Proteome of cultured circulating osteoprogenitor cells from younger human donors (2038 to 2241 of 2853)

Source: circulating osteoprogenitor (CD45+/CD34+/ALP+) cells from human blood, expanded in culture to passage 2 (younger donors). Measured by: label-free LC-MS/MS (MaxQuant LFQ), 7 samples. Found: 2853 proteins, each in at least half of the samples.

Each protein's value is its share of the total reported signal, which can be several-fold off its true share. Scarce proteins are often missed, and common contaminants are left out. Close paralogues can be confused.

| gene | name | share (ppm) | seen in |
| --- | --- | --- | --- |
| BIN1 | Myc box-dependent-interacting protein 1 | 32 | 7/7 |
| GPS1 | COP9 signalosome complex subunit 1 | 32 | 7/7 |
| MLKL | Mixed lineage kinase domain-like protein | 32 | 5/7 |
| MANBA | Beta-mannosidase | 32 | 6/7 |
| WDR91 | WD repeat-containing protein 91 | 32 | 7/7 |
| DCTN3 | Dynactin subunit 3 | 32 | 7/7 |
| BRCC3 | Lys-63-specific deubiquitinase BRCC36 | 32 | 7/7 |
| ASPH | Aspartyl/asparaginyl beta-hydroxylase | 32 | 7/7 |
| COMMD10 | COMM domain-containing protein 10 | 32 | 7/7 |
| TFCP2 | Alpha-globin transcription factor CP2 | 32 | 7/7 |
| THOC5 | THO complex subunit 5 | 32 | 7/7 |
| PTPRJ | Receptor-type tyrosine-protein phosphatase eta | 32 | 7/7 |
| AGTRAP | Type-1 angiotensin II receptor-associated protein | 32 | 6/7 |
| IDH3G | Isocitrate dehydrogenase [NAD] subunit gamma, mitochondrial | 32 | 6/7 |
| LGALS3BP | Galectin-3-binding protein | 32 | 6/7 |
| USP24 | Ubiquitin carboxyl-terminal hydrolase 24 | 32 | 6/7 |
| FKBP8 | Peptidyl-prolyl cis-trans isomerase FKBP8 | 32 | 7/7 |
| NAA50 | N-alpha-acetyltransferase 50 | 32 | 7/7 |
| UGDH | UDP-glucose 6-dehydrogenase | 32 | 6/7 |
| GON7 | EKC/KEOPS complex subunit GON7 | 31 | 6/7 |
| CSTF2 | Cleavage stimulation factor subunit 2 | 31 | 7/7 |
| MYBBP1A | Myb-binding protein 1A | 31 | 5/7 |
| SPI1 | Transcription factor PU.1 | 31 | 5/7 |
| SNX17 | Sorting nexin-17 | 31 | 7/7 |
| ARPC1A | Actin-related protein 2/3 complex subunit 1A | 31 | 4/7 |
| GID8 | Glucose-induced degradation protein 8 homolog | 31 | 7/7 |
| ATP2B4 | Plasma membrane calcium-transporting ATPase 4 | 31 | 7/7 |
| HTT | Huntingtin | 31 | 7/7 |
| PARVB | Beta-parvin | 31 | 7/7 |
| SRRM1 | Serine/arginine repetitive matrix protein 1 | 31 | 6/7 |
| NRBP1 | Nuclear receptor-binding protein | 31 | 7/7 |
| ACSL3 | Fatty acid CoA ligase Acsl3 | 31 | 7/7 |
| ARL3 | ADP-ribosylation factor-like protein 3 | 31 | 6/7 |
| PHF5A | PHD finger-like domain-containing protein 5A | 31 | 7/7 |
| GBP4 | Guanylate-binding protein 4 | 31 | 5/7 |
| SART1 | U4/U6.U5 tri-snRNP-associated protein 1 | 31 | 5/7 |
| PIP4K2C | Phosphatidylinositol 5-phosphate 4-kinase type-2 gamma | 31 | 7/7 |
| STAM2 | Signal transducing adapter molecule 2 | 31 | 7/7 |
| TSFM | Elongation factor Ts, mitochondrial | 31 | 5/7 |
| LILRA6 | Leukocyte immunoglobulin-like receptor subfamily A member 6 | 31 | 5/7 |
| MTREX | Exosome RNA helicase MTR4 | 31 | 7/7 |
| NPM3 | Nucleoplasmin-3 | 31 | 7/7 |
| NAE1 | NEDD8-activating enzyme E1 regulatory subunit | 31 | 6/7 |
| SAP18 | Histone deacetylase complex subunit SAP18 | 31 | 6/7 |
| DDI2 | Protein DDI1 homolog 2 | 31 | 6/7 |
| DYNLT1 | Dynein light chain Tctex-type 1 | 31 | 7/7 |
| SRSF11 | Serine/arginine-rich splicing factor 11 | 31 | 7/7 |
| MAPKAPK3 | MAP kinase-activated protein kinase 3 | 31 | 5/7 |
| IKBKG | NF-kappa-B essential modulator | 31 | 6/7 |
| LPCAT2 | Lysophosphatidylcholine acyltransferase 2 | 31 | 7/7 |
| PLAA | Phospholipase A-2-activating protein | 31 | 7/7 |
| OAS3 | 2'-5'-oligoadenylate synthase 3 | 30 | 7/7 |
| LARP1 | La-related protein 1 | 30 | 7/7 |
| VAMP7 | Vesicle-associated membrane protein 7 | 30 | 6/7 |
| TOR4A | Torsin-4A | 30 | 5/7 |
| HGS | Hepatocyte growth factor-regulated tyrosine kinase substrate | 30 | 7/7 |
| CPT1A | Carnitine O-palmitoyltransferase 1, liver isoform | 30 | 7/7 |
| UCHL5 | Ubiquitin carboxyl-terminal hydrolase isozyme L5 | 30 | 7/7 |
| COPS2 | COP9 signalosome complex subunit 2 | 30 | 7/7 |
| FAM98A | Protein FAM98A | 30 | 7/7 |
| IDO1 | Indoleamine 2,3-dioxygenase 1 | 30 | 4/7 |
| CNOT1 | CCR4-NOT transcription complex subunit 1 | 30 | 7/7 |
| SUPT5H | Transcription elongation factor SPT5 | 30 | 5/7 |
| RANBP2 | E3 SUMO-protein ligase RanBP2 | 30 | 7/7 |
| OGT | UDP-N-acetylglucosamine--peptide N-acetylglucosaminyltransferase 110 kDa subunit | 30 | 7/7 |
| MVD | Diphosphomevalonate decarboxylase | 30 | 5/7 |
| ARPP19 | cAMP-regulated phosphoprotein 19 | 30 | 4/7 |
| HSDL2 | Hydroxysteroid dehydrogenase-like protein 2 | 30 | 7/7 |
| XPO7 | Exportin-7 | 30 | 7/7 |
| LDAH | Lipid droplet-associated hydrolase | 30 | 7/7 |
| NPC1 | NPC intracellular cholesterol transporter 1 | 30 | 6/7 |
| TM9SF4 | Transmembrane 9 superfamily member 4 | 30 | 7/7 |
| AK3 | GTP:AMP phosphotransferase AK3, mitochondrial | 30 | 7/7 |
| CYTH4 | Cytohesin-4 | 30 | 5/7 |
| NQO2 | Ribosyldihydronicotinamide dehydrogenase [quinone] | 30 | 6/7 |
| TRAPPC4 | Trafficking protein particle complex subunit 4 | 30 | 7/7 |
| LAIR1 | Leukocyte-associated immunoglobulin-like receptor 1 | 30 | 6/7 |
| CEP164 | Centrosomal protein of 164 kDa | 30 | 5/7 |
| NAA10 | N-alpha-acetyltransferase 10 | 30 | 7/7 |
| DUSP23 | Dual specificity protein phosphatase 23 | 30 | 7/7 |
| ARHGEF6 | Rho guanine nucleotide exchange factor 6 | 30 | 7/7 |
| MBOAT7 | Membrane-bound acylglycerophosphatidylinositol O-acyltransferase MBOAT7 | 30 | 7/7 |
| COASY | Bifunctional coenzyme A synthase | 30 | 6/7 |
| EIF2B1 | Translation initiation factor eIF2B subunit alpha | 30 | 7/7 |
| MGAT1 | Alpha-1,3-mannosyl-glycoprotein 2-beta-N-acetylglucosaminyltransferase | 30 | 7/7 |
| ASPSCR1 | Tether containing UBX domain for GLUT4 | 29 | 5/7 |
| CDC5L | Cell division cycle 5-like protein | 29 | 7/7 |
| ALDH3B1 | Aldehyde dehydrogenase family 3 member B1 | 29 | 7/7 |
| IDI1 | Isopentenyl-diphosphate Delta-isomerase 1 | 29 | 6/7 |
| OAT | Ornithine aminotransferase, mitochondrial | 29 | 7/7 |
| OS9 | Protein OS-9 | 29 | 7/7 |
| UBA3 | NEDD8-activating enzyme E1 catalytic subunit | 29 | 7/7 |
| SRP19 | Signal recognition particle 19 kDa protein | 29 | 7/7 |
| PGM3 | Phosphoacetylglucosamine mutase | 29 | 5/7 |
| CISD2 | CDGSH iron-sulfur domain-containing protein 2 | 29 | 5/7 |
| OSBPL11 | Oxysterol-binding protein-related protein 11 | 29 | 7/7 |
| VPS39 | Vam6/Vps39-like protein | 29 | 7/7 |
| TIMM50 | Mitochondrial import inner membrane translocase subunit TIM50 | 29 | 6/7 |
| TMEM43 | Transmembrane protein 43 | 29 | 6/7 |
| RCC1 | Regulator of chromosome condensation | 29 | 7/7 |
| PXN | Paxillin | 29 | 7/7 |
| SNTB1 | Beta-1-syntrophin | 29 | 7/7 |
| SUPT6H | Transcription elongation factor SPT6 | 29 | 7/7 |
| MYADM | Myeloid-associated differentiation marker | 29 | 4/7 |
| IDH3B | Isocitrate dehydrogenase [NAD] subunit beta, mitochondrial | 29 | 6/7 |
| CLASP2 | CLIP-associating protein 2 | 29 | 7/7 |
| SMAP2 | Stromal membrane-associated protein 2 | 29 | 7/7 |
| HOOK3 | Protein Hook homolog 3 | 29 | 7/7 |
| TRADD | Tumor necrosis factor receptor type 1-associated DEATH domain protein | 29 | 5/7 |
| DENR | Density-regulated protein | 29 | 6/7 |
| PANK4 | 4'-phosphopantetheine phosphatase | 29 | 6/7 |
| MAP1LC3B/MAP1LC3B2 | Microtubule-associated protein 1 light chain 3 beta | 29 | 7/7 |
| STAT6 | Signal transducer and activator of transcription 6 | 29 | 7/7 |
| CTNNBL1 | Beta-catenin-like protein 1 | 29 | 7/7 |
| ROCK2 | Rho-associated protein kinase 2 | 29 | 7/7 |
| DDX18 | ATP-dependent RNA helicase DDX18 | 29 | 6/7 |
| TXNRD2 | Thioredoxin reductase 2, mitochondrial | 29 | 7/7 |
| TCEA1 | Transcription elongation factor A protein 1 | 29 | 6/7 |
| HNRNPLL | Heterogeneous nuclear ribonucleoprotein L-like | 28 | 7/7 |
| TANK | TRAF family member-associated NF-kappa-B activator | 28 | 6/7 |
| EIF2A | Eukaryotic translation initiation factor 2A | 28 | 7/7 |
| MOGS | Mannosyl-oligosaccharide glucosidase | 28 | 7/7 |
| PGPEP1 | Pyroglutamyl-peptidase 1 | 28 | 6/7 |
| USP4 | Ubiquitin carboxyl-terminal hydrolase 4 | 28 | 7/7 |
| SGPL1 | Sphingosine-1-phosphate lyase 1 | 28 | 7/7 |
| SCYL1 | N-terminal kinase-like protein | 28 | 7/7 |
| JPT1 | Jupiter microtubule associated homolog 1 | 28 | 6/7 |
| SIPA1 | Signal-induced proliferation-associated protein 1 | 28 | 7/7 |
| SMARCB1 | SWI/SNF-related matrix-associated actin-dependent regulator of chromatin subfamily B member 1 | 28 | 4/7 |
| CHMP6 | Charged multivesicular body protein 6 | 28 | 6/7 |
| EPN1 | Epsin-1 | 28 | 7/7 |
| TBCE | Tubulin-specific chaperone E | 28 | 6/7 |
| NEU1 | Sialidase-1 | 28 | 5/7 |
| UMPS | Uridine 5'-monophosphate synthase | 28 | 7/7 |
| POLR2C | DNA-directed RNA polymerase II subunit RPB3 | 28 | 7/7 |
| TIMM44 | Mitochondrial import inner membrane translocase subunit TIM44 | 28 | 7/7 |
| TXLNA | Alpha-taxilin | 28 | 7/7 |
| C1QB | Complement C1q subcomponent subunit B | 28 | 4/7 |
| SDS | L-serine dehydratase/L-threonine deaminase | 28 | 4/7 |
| DNAJC7 | DnaJ homolog subfamily C member 7 | 28 | 6/7 |
| FCGR1A/FCGR1BP | High affinity immunoglobulin gamma Fc receptor I | 28 | 5/7 |
| UBA5 | Ubiquitin-like modifier-activating enzyme 5 | 28 | 7/7 |
| NUDT16 | U8 snoRNA-decapping enzyme | 28 | 7/7 |
| LSS | Lanosterol synthase | 28 | 7/7 |
| KRAS | GTPase KRas | 28 | 5/7 |
| VPS36 | Vacuolar protein-sorting-associated protein 36 | 28 | 7/7 |
| DTYMK | Thymidylate kinase | 28 | 7/7 |
| RRM2B | Ribonucleoside-diphosphate reductase subunit M2 B | 28 | 6/7 |
| PUDP | Pseudouridine-5'-phosphatase | 28 | 6/7 |
| PPP3CB | Serine/threonine-protein phosphatase 2B catalytic subunit beta isoform | 27 | 6/7 |
| ARFGAP2 | ADP-ribosylation factor GTPase-activating protein 2 | 27 | 7/7 |
| CPSF2 | Cleavage and polyadenylation specificity factor subunit 2 | 27 | 7/7 |
| ADRM1 | Proteasomal ubiquitin receptor ADRM1 | 27 | 7/7 |
| VPS41 | Vacuolar protein sorting-associated protein 41 homolog | 27 | 7/7 |
| IARS2 | Isoleucine--tRNA ligase, mitochondrial | 27 | 7/7 |
| PRP4K | Serine/threonine-protein kinase PRP4 homolog | 27 | 7/7 |
| NAAA | N-acylethanolamine-hydrolyzing acid amidase | 27 | 7/7 |
| UBE2G1 | Ubiquitin-conjugating enzyme E2 G1 | 27 | 7/7 |
| MRPL50 | Large ribosomal subunit protein mL50 | 27 | 5/7 |
| DOCK11 | Dedicator of cytokinesis protein 11 | 27 | 7/7 |
| GRIPAP1 | GRIP1-associated protein 1 | 27 | 7/7 |
| PIK3R4 | Phosphoinositide 3-kinase regulatory subunit 4 | 27 | 6/7 |
| ARHGAP10 | Rho GTPase-activating protein 10 | 27 | 6/7 |
| SORBS3 | Vinexin | 27 | 7/7 |
| TBC1D23 | TBC1 domain family member 23 | 27 | 7/7 |
| PTGS1 | Prostaglandin G/H synthase 1 | 27 | 7/7 |
| CLIP1 | CAP-Gly domain-containing linker protein 1 | 27 | 7/7 |
| LANCL2 | LanC-like protein 2 | 27 | 6/7 |
| UFSP2 | Ufm1-specific protease 2 | 27 | 6/7 |
| NUCKS1 | Nuclear ubiquitous casein and cyclin-dependent kinase substrate 1 | 27 | 5/7 |
| MAN2A1 | Alpha-mannosidase 2 | 27 | 5/7 |
| MLEC | Malectin | 27 | 7/7 |
| TOP1 | DNA topoisomerase 1 | 27 | 7/7 |
| CWF19L1 | CWF19-like protein 1 | 27 | 4/7 |
| AOAH | Acyloxyacyl hydrolase | 27 | 6/7 |
| GTF2F2 | General transcription factor IIF subunit 2 | 27 | 6/7 |
| TSG101 | Tumor susceptibility gene 101 protein | 27 | 7/7 |
| GLYR1 | Cytokine-like nuclear factor N-PAC | 27 | 7/7 |
| CCDC93 | Coiled-coil domain-containing protein 93 | 27 | 7/7 |
| COPG2 | Coatomer subunit gamma-2 | 27 | 7/7 |
| SACM1L | Phosphatidylinositol-3-phosphatase SAC1 | 27 | 7/7 |
| PAK1 | Serine/threonine-protein kinase PAK 1 | 27 | 7/7 |
| AAK1 | AP2-associated protein kinase 1 | 27 | 7/7 |
| HSBP1 | Heat shock factor-binding protein 1 | 27 | 7/7 |
| DYNLT3 | Dynein light chain Tctex-type 3 | 27 | 5/7 |
| PRPS2 | Ribose-phosphate pyrophosphokinase 2 | 27 | 7/7 |
| PPIL1 | Peptidyl-prolyl cis-trans isomerase-like 1 | 27 | 7/7 |
| TBC1D15 | TBC1 domain family member 15 | 27 | 7/7 |
| ERGIC1 | Endoplasmic reticulum-Golgi intermediate compartment protein 1 | 27 | 7/7 |
| IFT25 | Intraflagellar transport protein 25 homolog | 26 | 6/7 |
| PWP1 | Periodic tryptophan protein 1 homolog | 26 | 7/7 |
| DDX23 | Probable ATP-dependent RNA helicase DDX23 | 26 | 6/7 |
| DENND4C | DENN domain-containing protein 4C | 26 | 7/7 |
| MTA2 | Metastasis-associated protein MTA2 | 26 | 7/7 |
| PRXL2A | Peroxiredoxin-like 2A | 26 | 6/7 |
| HCFC1 | Host cell factor 1 | 26 | 7/7 |
| TIMM8A | Mitochondrial import inner membrane translocase subunit Tim8 A | 26 | 7/7 |
| NHLRC2 | NHL repeat-containing protein 2 | 26 | 7/7 |
| ABRAXAS2 | BRISC complex subunit Abraxas 2 | 26 | 7/7 |
| EIPR1 | EARP and GARP complex-interacting protein 1 | 26 | 5/7 |
| DRG1 | Developmentally-regulated GTP-binding protein 1 | 26 | 7/7 |
| PMVK | Phosphomevalonate kinase | 26 | 5/7 |
| MYO18A | Unconventional myosin-XVIIIa | 26 | 7/7 |
| FOLR2 | Folate receptor beta | 26 | 6/7 |